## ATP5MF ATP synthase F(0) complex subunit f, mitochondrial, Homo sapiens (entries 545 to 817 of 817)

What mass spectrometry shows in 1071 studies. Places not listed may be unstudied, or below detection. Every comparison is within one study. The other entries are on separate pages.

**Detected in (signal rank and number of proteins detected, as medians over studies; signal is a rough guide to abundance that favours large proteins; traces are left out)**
• neuroblastoma cells | no. 2200 of 3800 (1 study)
• blood | no. 2100 of 3400 (1 study)
• MCF7-TR cells | no. 2000 of 3100 (1 study)
• SW480 cells | no. 3100 of 7400 (6 studies, 750 to 5400)
• HLE-B3 cells | no. 2500 of 4600 (1 study)
• urothelial tumoroids | no. 2200 of 3800 (1 study)
• BeWo b30 cells | no. 2300 of 4000 (1 study)
• Flp-In 293 cells | no. 3200 of 7700 (1 study)
• cortical organoids | no. 2600 of 4800 (3 studies, 1200 to 2600)
• gingival fibroblasts (Homo sapiens with Human alphaherpesvirus 1) | no. 2600 of 5200 (1 study)
• OECM-1 cells | no. 3000 of 6700 (1 study)
• THP-1 macrophages (Homo sapiens with Vaccinia virus) | no. 3100 of 7200 (1 study)
• astrocytes (Homo sapiens with Human immunodeficiency virus 1 with Severe acute respiratory syndrome coronavirus 2) | no. 2800 of 5600 (1 study)
• urothelial tumor cells | no. 2300 of 3700 (1 study)
• UM-UC-3 cells | no. 2400 of 4100 (2 studies, 1300 to 3500)
• pancreatic stroma | no. 2800 of 5300 (1 study)
• astrocytes (Homo sapiens with Severe acute respiratory syndrome coronavirus 2) | no. 2800 of 5600 (1 study)
• intracellular in epithelial cells (Pseudomonas aeruginosa with Homo sapiens) | no. 2500 of 4200 (1 study)
• VL-17A cells | no. 3000 of 6100 (1 study)
• MDA-MB-468 cells | no. 2900 of 5600 (3 studies, 1700 to 6300)
• A431/CCKBR cells | no. 2300 of 3500 (1 study)
• Panc 10.05 cells | no. 2800 of 5500 (1 study)
• Caco-2 cells (Homo sapiens with Severe acute respiratory syndrome coronavirus 2) | no. 2800 of 5200 (3 studies, 1900 to 3300)
• SW480 and SW620 cells | no. 2400 of 3700 (1 study)
• CuFi-5 cells | no. 2400 of 3700 (1 study)
• lymphoma cell lines | no. 3800 of 9100 (1 study)
• A-498 cells | no. 2900 of 5300 (2 studies, 2200 to 3700)
• AC16 cells (Homo sapiens with Severe acute respiratory syndrome coronavirus 2) | no. 2600 of 4400 (1 study)
• KM12L4a cells | no. 3000 of 5600 (1 study)
• CD34+ hematopoietic stem/progenitor cells | no. 3400 of 7000 (1 study)
• myoblasts | no. 2300 of 3400 (1 study)
• A549 cells (Homo sapiens with Influenza A virus) | no. 3800 of 8600 (3 studies, 3600 to 4900)
• lymphoblastoid cells | no. 2400 of 3600 (2 studies, 1800 to 3100)
• retinal pigment epithelium | no. 3600 of 7100 (1 study)
• SK-MEL-28 cells | no. 3600 of 7000 (2 studies, 1000 to 6200)
• HFF cells infected with parasites (Toxoplasma gondii with Homo sapiens) | no. 2700 of 4000 (1 study)
• embryoid bodies | no. 3100 of 4700 (1 study)
• luminal progenitor cells | no. 3400 of 5800 (1 study)
• ERα-CALUX cells | no. 3100 of 4700 (1 study)
• MDA-MB-231-LM2 cells | no. 3400 of 5600 (1 study)
• SCaBER cells | no. 3300 of 5400 (1 study)
• NCI-H23 cells | no. 3400 of 5400 (2 studies, 1500 to 5200)
• skull bone marrow | no. 3000 of 4300 (1 study)
• LS180 cells | no. 4800 of 11000 (1 study)
• PSN1 cells | no. 4400 of 8900 (1 study)
• GP2d cells | no. 3700 of 6200 (1 study)
• A549 cells (Homo sapiens with Severe acute respiratory syndrome coronavirus 2) | no. 3200 of 4500 (3 studies, 910 to 4900)
• cancer cell lines | no. 3900 of 6600 (1 study)
• SaOS-2 cells | no. 4000 of 7000 (1 study)
• cancer-associated fibroblasts | no. 3900 of 6700 (2 studies, 3700 to 4200)
• low-grade serous ovarian carcinoma cell lines | no. 3600 of 5500 (1 study)
• dermal microvascular endothelial cells | no. 3900 of 6500 (1 study)
• Huh7 cells (Homo sapiens with SARS coronavirus) | no. 3900 of 6500 (1 study)
• LNCaP AI cells | no. 4100 of 6700 (1 study)
• pericytes | no. 4000 of 6500 (1 study)
• BJ-5ta cells | no. 4000 of 6400 (1 study)
• fibroblasts (Homo sapiens with human cytomegalovirus) | no. 4100 of 6600 (1 study)
• cultured cancer cells | no. 4600 of 8300 (1 study)
• SW1990 cells | no. 4400 of 7000 (1 study)
• HFFF-TERT fibroblasts (Homo sapiens with Human betaherpesvirus 5) | no. 4700 of 7800 (1 study)
• pericytes (Homo sapiens with Human immunodeficiency virus 1 with Severe acute respiratory syndrome coronavirus 2) | no. 4500 of 6500 (1 study)
• pericytes (Homo sapiens with Severe acute respiratory syndrome coronavirus 2) | no. 4500 of 6500 (1 study)
• MCF7 and T47D cells | no. 5000 of 7400 (1 study)
• SW1463 cells | no. 5600 of 8600 (1 study)
• iPSC-derived neuronal cells | no. 5300 of 7600 (1 study)
• iPSC-derived neural cells | no. 5600 of 8300 (1 study)
• 1321N1 cells | no. 7100 of 11000 (1 study)

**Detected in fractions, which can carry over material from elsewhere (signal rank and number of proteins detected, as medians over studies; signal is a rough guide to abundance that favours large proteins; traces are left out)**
• brain white matter, myelin | no. 65 of 4600 (1 study)
• P493-6 cells, membranes | no. 59 of 2700 (1 study)
• HCT116 cells, mitochondria | no. 70 of 2700 (1 study)
• SK-N-BE(2)-C cells, plasma membrane | no. 120 of 4900 (1 study)
• Kelly cells, plasma membrane | no. 110 of 3400 (1 study)
• IMR-5 cells, plasma membrane | no. 140 of 4500 (1 study)
• K562 cells, mitochondria | no. 120 of 3100 (1 study)
• engineered vascular tissue, soluble extract | no. 200 of 8100 (1 study)
• K562 cells, mitochondria insoluble fraction | no. 120 of 2700 (1 study)
• substantia nigra, neuromelanin granules | no. 110 of 1800 (1 study)
• fibroblasts, mitochondria-enriched membranes | no. 150 of 3100 (1 study)
• NLF cells, plasma membrane | no. 190 of 4300 (1 study)
• SK-N-AS cells, plasma membrane | no. 200 of 4400 (1 study)
• skeletal muscle, mitochondria-enriched fraction | no. 100 of 1100 (1 study)
• iPSC-derived cardiac fibroblast matrix, decellularized extracellular matrix | no. 250 of 5700 (1 study)
• BEAS-2B cells, cytoplasm | no. 240 of 3800 (1 study)
• myeloma plasma cells, cell surface | no. 180 of 2000 (1 study)
• pancreatic stellate cells, cell surface | no. 170 of 1800 (1 study)
• lung adenocarcinoma cell lines, membranes | no. 200 of 2200 (1 study)
• lung, soluble fraction | no. 200 of 2300 (1 study)
• substantia nigra, synaptosomes | no. 140 of 1100 (1 study)
• K562 cells, mitochondria soluble fraction | no. 200 of 2200 (1 study)
• activated naive B cells, membranes | no. 74 of 290 (1 study)
• HEK293T cells, mitochondria | no. 260 of 2800 (2 studies, 9 to 510)
• engineered vascular tissue, ECM-enriched extract (guanidine) | no. 450 of 7800 (1 study)
• HEK293 cells, mitochondria | no. 280 of 3100 (6 studies, 75 to 510)
• NB-EBC1 cells, plasma membrane | no. 390 of 5000 (1 study)
• SH-SY5Y cells, extracellular neuromelanin-like granules | no. 250 of 1900 (1 study)
• NCCIT cells, membranes | no. 340 of 3400 (1 study)
• lung, insoluble fraction | no. 230 of 1400 (1 study)
• neuroblastoma xenograft, plasma membrane | no. 410 of 4300 (1 study)
• foreskin fibroblasts, cytoplasm | no. 480 of 5900 (1 study)
• middle frontal gyrus, membranes | no. 260 of 1700 (1 study)
• glioblastoma cells, mitochondria-associated membranes | no. 560 of 7500 (1 study)
• HAP1 cells, mitochondria | no. 350 of 2700 (1 study)
• liver, low-speed pellet | no. 400 of 3600 (1 study)
• HCT116 cells, nucleus | no. 520 of 4700 (1 study)
• NGP cells, plasma membrane | no. 570 of 5500 (1 study)
• RT4 cells, amyloid fraction | no. 290 of 1300 (1 study)
• cerebral cortex, microvessels | no. 630 of 6100 (1 study)
• MCF7 cells, membrane and organelle fraction | no. 360 of 1800 (1 study)
• Huh7 cells, polysomes | no. 270 of 990 (1 study)
• rhabdomyosarcoma cells, membranes | no. 600 of 4500 (1 study)
• angular gyrus, sarkosyl-insoluble fraction | no. 780 of 7500 (1 study)
• BEAS-2B cells, nucleus | no. 550 of 3600 (1 study)
• brain, extracellular matrix | no. 320 of 1200 (1 study)
• Huh7 cells, polysomes (Homo sapiens with Zika virus) | no. 290 of 960 (1 study)
• U2OS cells, mitochondria-enriched membranes | no. 590 of 3900 (1 study)
• HEK293 cells, exported nanoparticle-condensate complexes | no. 500 of 2500 (1 study)
• retina, RIPA buffer extract | no. 700 of 4600 (1 study)
• NBL-S cells, plasma membrane | no. 760 of 4800 (1 study)
• HT-1197 cells, amyloid fraction | no. 420 of 1500 (1 study)
• virions (Human betaherpesvirus 5 with Homo sapiens) | no. 590 of 2800 (1 study)
• MDA-MB-231 cells, membranes | no. 740 of 4300 (1 study)
• AMO-1 cells, cell surface | no. 670 of 3300 (2 studies, 390 to 940)
• HCT116 cells, membranes | no. 720 of 3800 (1 study)
• MRC-5 cells, membranes | no. 620 of 2800 (1 study)
• ascites, extracellular vesicles | no. 640 of 2900 (1 study)
• skin, amyloid fibril extract | no. 510 of 1900 (1 study)
• apoptotic bodies, extracellular vesicles | no. 580 of 2200 (1 study)
• retinal pigment epithelium, mitochondria-enriched fraction | no. 820 of 4100 (1 study)
• liver, microsomes | no. 840 of 3800 (1 study)
• U2OS cells, nucleus | no. 820 of 3100 (1 study)
• umbilical vein endothelial cells, mitochondria | no. 800 of 2900 (1 study)
• myoblasts, membranes | no. 820 of 3000 (1 study)
• BLaER1 cells, chromatin | no. 1100 of 4800 (1 study)
• HEK293 cells, soluble fraction | no. 1100 of 4300 (1 study)
• virions (Zaire ebolavirus with Homo sapiens) | no. 970 of 3300 (1 study)
• SH-SY5Y cells, plasma membrane | no. 1200 of 4600 (1 study)
• LAPC-4 cells, extracellular vesicles | no. 1300 of 5600 (1 study)

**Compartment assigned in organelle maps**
• mitochondrion | U2OS cells, Flp-In 293 cells, HEK293 cells, iPSC-CMs, A549 cells

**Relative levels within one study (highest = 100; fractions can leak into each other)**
• hepatocytes 100, hepatic stellate cells 23, Kupffer cells 17, liver sinusoidal endothelial cells 16
• RS4;11 cells cell surface 100, EBV B lymphoblastoid cells cell surface 77, REH cells cell surface 7, SEM cells cell surface 6, down to BEL-1 cells cell surface 5
• TT cells 100, KYSE-270 cells 65, COR-L24 cells 47, SU.86.86 cells 28
• HepG2 cells 100, HuH-1 cells 69, Huh7 cells 67, HuH-6 cells 60, down to SNU-387 cells 35
• HPAC cells 100, AsPC-1 cells 93, Panc 10.05 cells 75, MIA PaCa-2 cells 74, down to SW1990 cells 28
• HepG2 cells 100, HuH-1 cells 70, Huh7 cells 67, Huh-6 cells 60, down to SNU-387 cells 34
• OVSAHO cells 100, SK-OV-3 cells 60, A2780 cells 60, CaOV3 cells 54, down to ES-2 cells 28
• bone marrow reticulocytes 100
• MCF10A cells 100, BT-549 cells 35, MDA-MB-231 cells 21
• fractions of MDA-MB-231 cells: motile vesicles 100, large extracellular vesicles 51, blebbisomes 48, small extracellular vesicles 1

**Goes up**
• human 22Rv1 prostate cancer cells | PeS-9 (4 µM, 4 h) vs DMSO vehicle | 1.6-fold (n=3)
• human A549 lung adenocarcinoma cells pre-treated with interferon alpha | RTCB knockout vs non-targeting control, both pre-treated with interferon alpha | 3.1-fold (n=4)
• human ASC/TERT1 adipose-derived mesenchymal stem cells carrying an empty vector | osteogenic induction for 14 days vs growth medium (day 0), mock control cells | 3.1-fold (n=3)
• human bone marrow-derived mesenchymal stromal cells expanded in culture | adipogenic differentiation (14 days) vs undifferentiated | 2.3-fold (n=5)
• chronically stimulated human primary CD8+ T cells expanded in culture | TWS119 (7 µmol/L) vs DMSO | 1.6-fold (n=3)
• human neocortex-derived neuroepithelial stem cell cultures | 120 days of differentiation vs undifferentiated stem cells | 3.1-fold (n=2)
• adipocytes differentiated in culture from stromal vascular fraction cells of human subcutaneous adipose tissue | rosiglitazone vs solvent control | 2-fold (n=7)
• esophageal biopsies from humans | Barrett's esophagus vs normal esophagus | 2.2-fold (n=5)
• human HCT116 colorectal cancer cells | CSC-enriched spheroids in serum-free 3D culture vs adherent parental cells in serum-containing medium | 3.1-fold (n=3)
• human HEK293 cells | MFN2-FLAG re-expression vs MFN2 knockout | 2.1-fold (n=5)
• human HEK293T cells | MG132 vs DMSO in cysteine-free medium | 2.1-fold (n=4)
• 3D spheroids of primary human hepatocytes | serum-free substitute vs fetal bovine serum at seeding, 3 weeks culture | 1.8-fold (n=4)
• induced hepatocytes differentiated from human iPSCs in culture vs human induced pluripotent stem cells | induced hepatocytes vs iPSCs, both control | 1.9-fold (n=5)
• human iPSC-derived NGN2-induced glial-free excitatory neurons (igNeurons) differentiated from iPSCs | 9 days of differentiation vs undifferentiated iPSCs | 1.7-fold (n=3)
• human iPSC-derived NGN2-induced glial-free excitatory neurons (igNeurons) differentiated from iPSCs | day 40 neurons vs undifferentiated iPSCs | 2.7-fold (n=3)
• human iPSC-derived cells carrying doxycycline-inducible NGN2, cultured feeder-free | day 7 of neuronal induction vs undifferentiated iPSCs | 1.8-fold (n=3)
• human iPSC-derived cells carrying doxycycline-inducible NGN2, cultured feeder-free | day 14 of neuronal induction vs undifferentiated iPSCs | 2.3-fold (n=3)
• human KOLF2.1J iPSCs differentiated into neurons in culture | day 10 of neuronal differentiation vs undifferentiated iPSCs | 1.8-fold (n=5)
• human KOLF2.1J iPSCs differentiated into neurons in culture | day 14 of neuronal differentiation vs undifferentiated iPSCs | 2-fold (n=5)
• human KOLF2.1J iPSCs differentiated into neurons in culture | day 21 of neuronal differentiation vs undifferentiated iPSCs | 2.2-fold (n=5)
• human KOLF2.1J iPSCs differentiated into neurons in culture | day 28 of neuronal differentiation vs undifferentiated iPSCs | 1.7-fold (n=5)
• human Ff-I01 iPSCs differentiated into hepatocyte-like cells in 2D culture | day 13 of differentiation vs day 0 iPSCs | 1.7-fold (n=3)
• human Ff-I01 iPSCs differentiated into hepatocyte-like cells in 2D culture | day 17 of differentiation vs day 0 iPSCs | 2.4-fold (n=2)
• human Ff-I01 iPSCs differentiated into hepatocyte-like cells in 2D culture | day 21 of differentiation vs day 0 iPSCs | 2.1-fold (n=3)
• human K562 leukemia cells | CDS2 knockout vs control sgRNA | 1.5-fold (n=4)
• human K562 chronic myeloid leukemia cells and their imatinib-resistant derivative ImR | imatinib-resistant ImR vs parental K562, both drug-free | 1.6-fold (n=4)
• fresh-frozen tumour tissue from patients with liver or bile duct cancers | hepatocellular carcinoma vs intrahepatic cholangiocarcinoma on normal liver | 1.6-fold (n=6)
• human LM3 hepatocellular carcinoma cells | MALAT1 knockdown vs negative control | quantified only in MALAT1 knockdown (n=3)
• human MOLM-14 acute myeloid leukemia cells | 100 nM crenolanib vs DMSO control | 1.4-fold (n=3)
• primary human myotubes differentiated in culture from skeletal muscle myoblasts in serum-free medium | day 10 vs day 1 of differentiation, with IGF1 | 1.6-fold (n=4)
• human PANC-1 pancreatic cancer cells | RMC-7977 (168 h) vs DMSO | 2-fold (n=3)
• in vitro differentiated human SGBS adipocytes | 10 µM TBBPA vs DMSO (4 days) | 1.7-fold (n=4)
• in vitro differentiated human SGBS adipocytes | 10 µM TBBPA vs DMSO (8 days) | 1.9-fold (n=4)
• culture supernatant of human THP-1 cells | TNF plus cycloheximide (4 h) vs before treatment | 2.2-fold (n=4)
• culture supernatant of human THP-1 cells | TNF plus cycloheximide (24 h) vs before treatment | 2.1-fold (n=4)
• PMA-differentiated human THP-1 macrophages | MVA infection (12 h) vs mock-infected (12 h) | 1.5-fold (n=2)
• PMA-differentiated human THP-1 macrophages | MVA infection with cytosine arabinoside (12 h) vs mock-infected (12 h) | 1.3-fold (n=2)
• PMA-differentiated human THP-1 macrophages stimulated with LPS and IFNγ for 3 h | 2-bromopalmitate vs DMSO vehicle | 1.6-fold (n=3)
• PMA-differentiated human THP-1 macrophages vs human THP-1 cells | PMA-differentiated M0 macrophages vs undifferentiated THP-1 monocytes | 2.8-fold (n=3)
• human WI-38 fibroblasts made senescent by etoposide treatment | RAD23B siRNA vs non-targeting control siRNA, in etoposide-induced senescent cells | 1.4-fold (n=4)

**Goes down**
• human A1847 ovarian cancer cells | dBET6-resistant vs parental | 2.1-fold (n=4)
• human acute myeloid leukaemia cells | TGS1 knockdown vs control shRNA | 1.7-fold (n=3)
• primary human brain astrocytes cultured from healthy cortical tissue | SARS-CoV-2 infection vs mock | 1.4-fold (n=3)
• human BT-549 breast cancer cells vs human MCF-10A breast epithelial cells | BT-549 triple-negative breast cancer cells vs non-tumorigenic MCF-10A cells | 2.6-fold (n=9)
• colon tissue from colorectal cancer patients | colorectal cancer tumor vs adjacent normal tissue | 1.5-fold (n=45)
• primary normal human epidermal keratinocytes (NHEK) expanded in culture | UVA irradiation (7 days) vs unirradiated | quantified only in control 7 d (n=3)
• human gingival fibroblasts cultured in vitro | HSV-1 infection 72 h vs 0 h | 3.4-fold (n=3)
• patient-derived GNS166 glioma stem cells cultured as adherent neural stem cell cultures | 5 µM FRB44 vs untreated | 1.7-fold (n=4)
• patient-derived GNS166 glioma stem cells cultured as adherent neural stem cell cultures | 5 µM FRB56 vs untreated | 1.6-fold (n=4)
• left ventricular heart tissue of humans | Barth syndrome vs non-failing donors | 1.8-fold (n=13)
• human HEK293 cells | MFN2 knockout vs wild type | 1.8-fold (n=5)
• human HEK293 cells | ATP5F1B knockout vs wild type | 20-fold (n=3)
• mitoplasts from human HEK293 cells | ATPAF1, ATPAF2 and FMC1 triple knockout vs wild type | 4.5-fold (n=2)
• hepatic progenitor cells (day 9 of differentiation) derived from human embryonic stem cells | HNF4A DNA-binding domain deletion vs wild type, at day 9 | 1.9-fold (n=4)
• immature hepatocytes (day 16 of differentiation) derived from human embryonic stem cells | HNF4A DNA-binding domain deletion vs wild type, at day 16 | 2.2-fold (n=4)
• intestinal biopsies (ileum or colon) from newly diagnosed, treatment-naive patients and healthy controls | Crohn's disease vs healthy control | 1.7-fold (n=67)
• lysosomes isolated by Lyso-IP from human K562 CRISPRi cells (total lysosomal extract) | MYLIP knockdown vs non-targeting control | 1.3-fold (n=3)
• adjacent non-tumour kidney tissue from patients with chromophobe renal cell carcinoma | chromophobe renal cell carcinoma tumour vs adjacent healthy kidney tissue | 1.6-fold (n=10)
• formalin-fixed paraffin-embedded kidney transplant biopsies from patients | polyomavirus BK nephropathy vs stable graft function control | 3.3-fold (n=5, technical repeats)
• formalin-fixed paraffin-embedded kidney explant tissue from humans | diabetic kidney disease vs non-diseased kidney | 1.6-fold (n=5)
• liver tissue from patients with hepatocellular carcinoma | hepatocellular carcinoma tumor vs adjacent non-tumor tissue | 1.7-fold (n=124)
• membrane proteins from human lung adenocarcinoma cell lines | CL1-5 cell line vs CL1-0 cell line | 2.1-fold (n=3)
• single human MDA cells | fixed for 24 h (0.3) vs fresh | 1.6-fold (n=19)
• single human MDA cells | fixed for 24 h (1) vs fresh | 1.6-fold (n=19)
• human MDA-MB-231 triple-negative breast cancer cells | TR-57 (150 nM, 48 h) vs DMSO vehicle | 2.7-fold (n=11)
• human MDA-MB-231 breast cancer cells vs human MCF-10A breast epithelial cells | MDA-MB-231 triple-negative breast cancer cells vs non-tumorigenic MCF-10A cells | 4.6-fold (n=9)
• human NCI-H1975 lung carcinoma cells | TGF-beta (24 h) vs unstimulated | 1.6-fold (n=3)
• formalin-fixed paraffin-embedded pancreas tissue from people | pancreatic ductal adenocarcinoma vs normal | 1.5-fold (n=9)
• human induced pluripotent stem cell-derived retinal pigment epithelium monolayers | 48 h after enzymatic dissociation vs undissociated monolayer | 1.4-fold (n=3)
• human SW620 colorectal adenocarcinoma cells vs human SW480 colorectal adenocarcinoma cells | SW620 vs SW480 cells | 1.3-fold (n=3)
• human U251 glioblastoma cells under continuous temozolomide treatment | temozolomide for 10 days vs untreated | 2.3-fold (n=5)
• human U251 glioblastoma cells under continuous temozolomide treatment | temozolomide for 13 days vs untreated | 1.9-fold (n=5)
• visceral abdominal adipose tissue of adults | severe obesity vs non-obese controls | 1.7-fold (n=16)

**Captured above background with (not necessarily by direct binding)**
• anti-HA pull-downs from human A549 cells constitutively expressing HA-tagged proteins | HA-ATL3 pull-down vs HA tag alone, mock-infected | 3.6-fold (n=4)
• anti-HA pull-downs from human A549 cells constitutively expressing HA-tagged proteins | HA-calnexin pull-down vs HA tag alone, mock-infected | 5.6-fold (n=4)
• anti-HA pull-downs from human A549 cells constitutively expressing HA-tagged proteins | HA-ATL3 pull-down vs HA tag alone, dengue virus 2 infected | 5.1-fold (n=4)
• anti-HA pull-downs from human A549 cells expressing HA-tagged viral proteins | HA-SARS-CoV ORF9b pull-down vs control pull-down | 2.7-fold (n=4)
• anti-FLAG pull-downs from human cultured cells | COX4-Flag pull-down vs COA7 knockout control | 3.1-fold (n=3)
• anti-FLAG pull-downs from human cultured cells | TMEM126A-Flag pull-down vs wild-type control, digitonin | 2.8-fold (n=3)
• anti-HA pull-downs from human glioblastoma cells | CD47 pull-down vs control vector | 2.4-fold (n=3)
• anti-HA pull-downs from human glioblastoma cells | CD47 delta TM pull-down vs control vector | 2.9-fold (n=4)
• anti-FLAG pull-downs from human HEK293 cells | FLAG-SFXN4 pull-down vs control pull-down | 4.3-fold (n=3)
• anti-FLAG pull-downs from human HEK293 cells | COX4-FLAG pull-down vs untagged control | 2.4-fold (n=3)
• anti-FLAG pull-downs from human Flp-In T-REx HEK-293 cells expressing BirA-FLAG-GATAD1 | wild-type GATAD1 pull-down vs non-induced control | 2.1-fold (n=3)
• Strep-Tactin pull-downs from human HEK293 Jump-In cells expressing Strep-HA tagged bait | SLC6A8 wild-type pull-down vs GFP alone | 12-fold (n=2)
• anti-GFP BiCAP pull-downs from human HEK293T cells co-expressing V1 and V2 constructs | FAM134B BiCAP pull-down vs control vector pull-down | quantified only in FAM134B (n=3)
• anti-GFP BiCAP pull-downs from human HEK293T cells co-expressing V1 and V2 constructs | FAM134B BiCAP pull-down vs control vector pull-down, both with Torin 1 | quantified only in FAM134B Torin (n=3)
• Af1521 macrodomain pull-downs from human HEK293T cells expressing YFP-PARP14 vs empty control-bead pull-downs from human HEK293T cells expressing YFP-PARP14 | Af1521 beads vs empty beads, with wild-type PARP14 expressed | 2.5-fold (n=5, technical repeats)
• Af1521 macrodomain pull-downs from human HEK293T cells expressing YFP-PARP14 vs empty control-bead pull-downs from human HEK293T cells expressing YFP-PARP14 | Af1521 beads vs empty beads, with macrodomain 1 mutant PARP14 expressed | 2.5-fold (n=5, technical repeats)
• APEX proximity-labelling pull-downs from human HEK293T cells | APEX-p62 pull-down vs APEX alone | 2.9-fold (n=5)
• anti-HA pull-downs from FBXO31-knockout human HEK293T cells expressing HA-FBXO31(ΔF-box, D334N) vs FBXO31-knockout human HEK293T cells without HA-tagged bait, anti-HA pull-downs | HA-FBXO31(ΔF-box, D334N) pull-down vs no-bait control, untreated cells | quantified only in D334N IP (n=3)
• Strep-Tactin XT pull-downs from human HEK293T cell lysate | E6AP-Ub conjugate pull-down vs empty beads | quantified only in E6AP-Ub bait (n=3)
• Strep-Tactin XT pull-downs from human HEK293T cell lysate | E6AP-Ub conjugate pull-down vs ubiquitin bait pull-down | quantified only in E6AP-Ub bait (n=3)
• anti-His pull-downs from human HEK293T Flp-In T-REx cells after DSP cross-linking and digitonin lysis | AFG3L2-His pull-down vs cells without His-tagged bait | 5.1-fold (n=4)
• anti-His pull-downs from human HEK293T Flp-In T-REx cells after DSP cross-linking and digitonin lysis | AFG3L2 E408Q-His pull-down vs cells without His-tagged bait | 3.2-fold (n=4)
• anti-FLAG pull-downs from human HKE3 colon cancer cells | FLAG-BAD pull-down vs empty vector pull-down | 3.3-fold (n=6)
• anti-FLAG pull-downs from human Huh7 cells | ATG7(2) pull-down vs empty vector pull-down | 2.2-fold (n=3)
• streptavidin pull-downs of biotinylated proteins from human MRC-5/hTERT lung fibroblasts expressing TurboID fusions | STAT1-TurboID vs TurboID-GFP, no IFN-α2 | quantified only in STAT1 0 min (n=3)
• streptavidin pull-downs from human cells with doxycycline-induced NRAS Q61R expression after 14 days of senescence induction | 673A-Ald probe pull-down vs DMSO no-probe control | 4-fold (n=4)
• anti-Flag pull-downs from human SW620 colorectal cancer cells | SLAP-Flag pull-down vs control pull-down | 3.6-fold (n=3)
• anti-GFP pull-downs from human U2OS cells | GFP-VPS4a pull-down vs GFP control pull-down | quantified only in VPS4a bait (n=3)
• anti-Cav-1 pull-downs from human XG-21 myeloma cells vs anti-IgG isotype control pull-downs from human XG-21 myeloma cells | Cav-1 pull-down vs IgG isotype control pull-down | 3.3-fold (n=5)

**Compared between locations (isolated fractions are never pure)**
• extracellular vesicles isolated by density gradient from postmortem brain tissue of individuals with Alzheimer's disease | density fraction 4 (endo-lysosomal-enriched EVs) vs fraction 1 (plasma membrane-enriched EVs) | 2.1-fold higher (n=8)
• extracellular vesicles isolated by density gradient from postmortem brain tissue of individuals with Alzheimer's disease | density fraction 7 (mitochondria-enriched EVs) vs fraction 4 (endo-lysosomal-enriched EVs) | 13-fold higher (n=8)
• extracellular vesicles isolated by density gradient from postmortem brain tissue of individuals with Alzheimer's disease | density fraction 8 vs fraction 1 | 40-fold higher (n=5)
• Homo sapiens cultured cells | nucleus vs cytoplasm in mock-infected cells | 12-fold lower (n=4)
• laser-capture microdissected formalin-fixed lung tissue from humans | fibroblastic foci vs IPF alveoli | 2.3-fold lower (n=12)
• Homo sapiens foreskin fibroblasts | nuclear vs cytoplasmic fraction, mock-infected | 3.1-fold lower (n=3)
• Homo sapiens | hepatic stellate cells vs hepatocytes | 4.2-fold lower (n=3)
• Homo sapiens | HepG2 cells vs PH5CH hepatocytes | 2.3-fold higher (n=3)
• Homo sapiens iPSC-derived cortical neurons | neurites vs somata, wild-type ZNF804A | 3.5-fold lower (n=5)
• Homo sapiens | KURAMOCHI vs OVSAHO cells | 2.9-fold lower (n=6)
• Homo sapiens | KURAMOCHI vs CAOV3 cells | 1.6-fold lower (n=6)
• Homo sapiens | liver sinusoidal endothelial cells vs hepatocytes | 6.3-fold lower (n=3)
• extracellular vesicles from human MDA-MB-231 breast cancer cells | MoVes vs small EVs | 120-fold higher (n=3)
• Homo sapiens | hSYN1::dTomato+ neurons vs SOX2::EGFP+ progenitors at day 60 | 1.4-fold higher (n=3)
• Homo sapiens | hSYN1::dTomato+ neurons vs SOX2::EGFP+ progenitors at day 90 | 1.6-fold higher (n=3)
• Homo sapiens | ductal organoids vs exocrine tissue | 6.2-fold higher (n=2)
• Homo sapiens | stroma vs tumor epithelium | 1.8-fold lower (n=15)
• Homo sapiens | PC3 vs 22RV1 cells, both vehicle controls in full medium | 1.5-fold lower (n=2)
• Homo sapiens | type 2 vs type 1 fibres, before training | 1.9-fold lower (n=4)
• Homo sapiens white matter | purified myelin vs white matter homogenate | 2.2-fold higher (n=2)
• laser-microdissected formalin-fixed post-mortem human brain tissue | white matter vs cortex in control brain | 3.6-fold lower (n=3)

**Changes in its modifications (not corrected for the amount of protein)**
• S3 phosphorylation (P56134): human cardiac myocytes (HCM) in culture | 10% serum (10 min) vs untreated | 1.7-fold lower (n=4)
• S3 phosphorylation (P56134): human ML-1 cells | 10% serum (10 min) vs untreated | 1.5-fold lower (n=4)